# FYTTD1 (Uncharacterized protein), Cavia porcellus

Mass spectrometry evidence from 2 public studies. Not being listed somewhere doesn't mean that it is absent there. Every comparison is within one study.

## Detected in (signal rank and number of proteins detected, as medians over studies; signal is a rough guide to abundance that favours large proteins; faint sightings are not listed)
• retina	#2200 of 6600 (1 study)
• choroid	#3300 of 6700 (1 study)
• sclera	#3400 of 6100 (1 study)

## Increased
• aortic constriction plus isoproterenol heart failure vs sham control, in left ventricle free wall of guinea pig hearts: 1.5-fold (n=4)